Mus musculus IQ motif and SEC7 domain-containing protein 3 (Iqsec3) [Q3TES0]

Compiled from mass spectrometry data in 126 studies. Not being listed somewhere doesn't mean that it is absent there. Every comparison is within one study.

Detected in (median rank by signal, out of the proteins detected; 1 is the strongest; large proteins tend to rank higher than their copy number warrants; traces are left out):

• retina — no. 970 of 3800 (14 studies, middle half 870 to 1400)
• quadriceps muscle — no. 1000 of 4000 (1 study)
• thalamus — no. 1700 of 8800 (1 study)
• neural retina — no. 1500 of 6200 (2 studies, 1300 to 1600)
• olfactory bulb — no. 1300 of 3600 (3 studies, 860 to 1800)
• ventral tegmental area — no. 1300 of 3200 (1 study)
• hypothalamus — no. 1800 of 6200 (4 studies, 1600 to 2100)
• spinal cord — no. 2000 of 5300 (2 studies, 1400 to 2600)
• hippocampal neurons — no. 2500 of 8000 (1 study)
• brain — no. 2200 of 5800 (32 studies, middle half 2100 to 2600)
• prefrontal cortex — no. 2300 of 5600 (4 studies, 1900 to 2400)
• hippocampus — no. 2100 of 4800 (31 studies, middle half 1800 to 2600)
• dentate gyrus — no. 2100 of 4700 (1 study)
• frontal cortex — no. 2300 of 5400 (2 studies, 2200 to 2400)
• cerebral cortex — no. 2600 of 6500 (10 studies, middle half 2100 to 3000)
• striatum — no. 2400 of 5400 (8 studies, middle half 1900 to 2900)
• midbrain — no. 2400 of 5100 (1 study)
• hippocampal CA pyramidal cell layer — no. 2400 of 3800 (1 study)
• cerebellum — no. 3400 of 6300 (4 studies, 3100 to 4800)
• primary neurons — no. 4100 of 9200 (1 study)
• cortex — no. 4200 of 6700 (1 study)
• large intestine — no. 4400 of 7300 (1 study)

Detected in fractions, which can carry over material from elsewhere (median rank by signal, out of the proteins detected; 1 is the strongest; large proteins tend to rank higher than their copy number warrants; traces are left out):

• retina, membranes — no. 460 of 4200 (1 study)
• prefrontal cortex, synaptic membranes — no. 590 of 3100 (1 study)
• brain, membranes — no. 730 of 4300 (2 studies, 670 to 790)
• striatum, synaptic membranes — no. 640 of 3000 (1 study)
• spinal cord, insoluble fraction — no. 890 of 3800 (1 study)
• J774 macrophages, light membranes — no. 820 of 3100 (1 study)
• hippocampus, synaptosomes — no. 1200 of 4900 (2 studies, 1100 to 1400)
• cerebral cortex, synaptoneurosomes — no. 2300 of 8600 (1 study)
• striatum, synaptosomes — no. 2200 of 7800 (1 study)

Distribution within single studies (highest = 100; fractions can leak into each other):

• brain 100, kidney 39, liver 33
• brain 100, large intestine 46
• dorsal spinal cord 100, dorsal root ganglion 9
• olfactory bulb 100, tectum 88, septum 74, hippocampus 67, down to cerebellum 39

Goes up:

• 4 weeks vs 1 week of age — brain of C57BL/6J mice — 2x (n=9)

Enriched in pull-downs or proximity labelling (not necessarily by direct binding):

• anti-gephyrin antibody 3B11 pull-down vs control IgG pull-down — pull-downs with anti-gephyrin or control binders from cortex and hippocampus lysates of adult C57BL/6J mice vs pull-downs with control IgG from cortex and hippocampus lysates of adult C57BL/6J mice — quantified only in 3B11 antibody (n=3, technical repeats)
• anti-gephyrin DARPin-hFc 27F3 pull-down vs control DARPin E3_5-hFc pull-down — pull-downs with anti-gephyrin or control binders from cortex and hippocampus lysates of adult C57BL/6J mice — quantified only in DARPin 27F3 (n=3, technical repeats)
• anti-gephyrin DARPin-hFc 27G2 pull-down vs control DARPin E3_5-hFc pull-down — pull-downs with anti-gephyrin or control binders from cortex and hippocampus lysates of adult C57BL/6J mice — quantified only in DARPin 27G2 (n=3, technical repeats)
• PSD95 turboID vs no turboID — streptavidin pull-downs of biotinylated proteins from mouse cortical neurons — 2.9x (n=2)
• PSD-targeted TurboID vs no TurboID — streptavidin pull-downs from somatosensory cortex of Tlx3-Cre mice (layer 5 IT neurons) — 3.9x (n=2)

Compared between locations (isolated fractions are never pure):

• cerebellum vs hippocampus, males — Mus musculus synaptic membranes — 1.6x lower (n=4)
• cerebellum vs frontal cortex — Mus musculus — 1.5x lower (n=8)
• dorsal spinal cord vs dorsal root ganglia — Mus musculus — 11x higher (n=6)
• kidney vs brain — Mus musculus — 2.6x lower (n=2)
• liver vs brain — Mus musculus — 3.1x lower (n=2)

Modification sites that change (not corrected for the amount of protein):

• S1019 phosphorylation (Q3TES0): high KCl (56 mM, 5 min) vs low KCl (5.6 mM, 5 min) — cultured hippocampal neurons from mouse embryos (DIV21) — 4x lower (n=4)
• S1055 phosphorylation (Q3TES0): TrkC D240A;D242A knock-in vs wild type — cortex of 4-6 week-old mice — 1.3x lower (n=4)
• S132 phosphorylation (Q3TES0): high KCl (56 mM, 5 min) vs low KCl (5.6 mM, 5 min) — cultured hippocampal neurons from mouse embryos (DIV21) — 1.8x lower (n=4)
• T1098 phosphorylation (Q3TES0): pilocarpine-induced status epilepticus vs mock treatment, both 4 h after, diazepam given to both — hippocampus of adult male C57BL/6N mice — 1.5x higher (n=4)